Title: TF (Serotransferrin), Bos taurus

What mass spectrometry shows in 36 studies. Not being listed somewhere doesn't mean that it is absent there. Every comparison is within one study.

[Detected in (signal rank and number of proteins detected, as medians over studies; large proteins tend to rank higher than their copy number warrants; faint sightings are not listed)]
testis | no. 8 of 4400 (1 study)
corpus luteum | no. 6 of 1700 (1 study)
vitreous humor | no. 5 of 1200 (1 study)
blood serum | no. 4 of 400 (1 study)
milk (Bos mutus with Bos taurus) | no. 5 of 410 (1 study)
blood plasma | no. 4 of 220 (2 studies, 2 to 6)
rumen epithelium | no. 36 of 3000 (1 study)
arcuate nucleus | no. 54 of 4300 (1 study)
foodcrust | no. 13 of 230 (1 study)
cottage cheese (microbial community with Bos taurus) | no. 24 of 700 (1 study)
Brie cheese (microbial community with Bos taurus) | no. 37 of 1400 (1 study)
anterior pituitary | no. 62 of 3800 (1 study)
kidney | no. 77 of 5200 (1 study)
yogurt (microbial community with Bos taurus) | no. 27 of 580 (1 study)
milk | no. 23 of 400 (3 studies, 7 to 38)
sour cream (microbial community with Bos taurus) | no. 24 of 400 (1 study)
submandibular gland | no. 69 of 3100 (1 study)
long bone | no. 17 of 90 (1 study)
cerebral cortex | no. 69 of 1200 (1 study)
liver | no. 59 of 720 (1 study)
longissimus thoracis muscle | no. 71 of 600 (1 study)
skeletal muscle | no. 89 of 580 (2 studies, 55 to 120)
peripheral blood lymphocytes | no. 170 of 1900 (1 study)
rumen wall | no. 130 of 560 (1 study)
kefir (microbial community with Bos taurus) | no. 140 of 390 (1 study)
cumulus cells | no. 340 of 2100 (1 study)
embryo | no. 340 of 1700 (1 study)
oocytes | no. 220 of 560 (1 study)
milk somatic cells | no. 480 of 1500 (1 study)

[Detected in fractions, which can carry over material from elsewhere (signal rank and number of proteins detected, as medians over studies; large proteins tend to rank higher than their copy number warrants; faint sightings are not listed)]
fetal bovine serum, small extracellular vesicles | no. 3 of 800 (1 study)
blood serum, filter-retained particles | no. 18 of 1100 (1 study)
milk, extracellular vesicles | no. 27 of 490 (1 study)
wastewater, soluble fraction (Homo sapiens with Sus scrofa with Gallus gallus with Bos taurus with Rattus norvegicus with Mus musculus) | no. 35 of 620 (1 study)
infant formula, extracellular vesicles | no. 38 of 480 (1 study)
bone, hydroxylamine extract | no. 66 of 410 (1 study)
bone, guanidine HCl extract | no. 98 of 620 (1 study)
uterine fluid, extracellular vesicles | no. 230 of 1600 (2 studies, 200 to 250)
ovarian medulla, decellularized extracellular matrix | no. 400 of 2200 (1 study)
ovarian cortex, decellularized extracellular matrix | no. 440 of 1900 (1 study)
heart, mitochondria | no. 650 of 3500 (1 study)
oviduct, decellularized extracellular matrix | no. 720 of 2500 (1 study)

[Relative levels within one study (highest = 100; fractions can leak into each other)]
ovarian cortex decellularized extracellular matrix 100, ovarian medulla decellularized extracellular matrix 97, endometrium decellularized extracellular matrix 51, oviduct decellularized extracellular matrix 49

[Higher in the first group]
5 days of high-intensity feed restriction vs before restriction [skimmed milk of mid-lactation Holstein cows]: 2.1-fold (n=8)

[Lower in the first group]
heat inactivation after EV depletion vs no heat inactivation [small extracellular vesicles isolated by ultracentrifugation from foetal bovine serum]: 2.8-fold (n=3)
heat inactivation after EV depletion vs heat inactivation before EV depletion [small extracellular vesicles isolated by ultracentrifugation from foetal bovine serum]: 3.5-fold (n=3)
restricted feeding vs ad libitum feeding, both for 125 days [longissimus dorsi muscle of Holstein Friesian bulls]: 1.8-fold (n=9)